# COesterase domain-containing protein (cest-25), Caenorhabditis elegans

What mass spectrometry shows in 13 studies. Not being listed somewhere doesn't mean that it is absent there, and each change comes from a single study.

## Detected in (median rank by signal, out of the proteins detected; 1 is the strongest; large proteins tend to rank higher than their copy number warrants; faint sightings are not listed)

  intestine	#320 of 2100 (1 study)
  whole animal	#1200 of 5000 (3 studies, 940 to 1500)
  whole organism	#1100 of 4300 (4 studies, 770 to 1400)
  young adult	#1300 of 4900 (1 study)
  whole worm	#950 of 1400 (1 study)
  gonad	#1500 of 2500 (1 study)

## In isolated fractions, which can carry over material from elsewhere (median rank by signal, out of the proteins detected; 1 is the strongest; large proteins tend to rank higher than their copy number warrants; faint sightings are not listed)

  whole animal, insoluble fraction	#690 of 3900 (1 study)
  whole-animal lysate, soluble fraction	#1100 of 4000 (1 study)

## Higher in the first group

  adult day 5 vs adult day 1 — single whole adult Caenorhabditis elegans worms — 3.3-fold (n=11)
  added Sip1 vs no added chaperone — insoluble fraction of lysate from non-synchronized hsp-17 deletion Caenorhabditis elegans heated at 37 °C — 2.5-fold (n=4)

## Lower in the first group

  adult day 10 vs adult day 5 — single whole adult Caenorhabditis elegans worms — 2.5-fold (n=10)
  added Sip1 vs no added chaperone — soluble fraction of lysate from non-synchronized hsp-17 deletion Caenorhabditis elegans heated at 37 °C — 2.6-fold (n=4)
  200 µg/mL silica nanoparticles vs water mock control — whole 4-day-old adult Caenorhabditis elegans EG1285 unc-47p::GFP GABAergic reporter worms — 2.3-fold (n=6)
  metformin (100 mM) vs untreated, in wild-type worms — whole wild-type Caenorhabditis elegans worms grown on E. coli — 1.8-fold (n=3)

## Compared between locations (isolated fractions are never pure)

  gonad vs intestine, single-worm tissue — Caenorhabditis elegans — 14-fold lower (n=6)
  gonad vs intestine, tissue pooled from five worms — Caenorhabditis elegans — 77-fold lower (n=4)
  gonad vs intestine — Caenorhabditis elegans — 220-fold lower (n=3)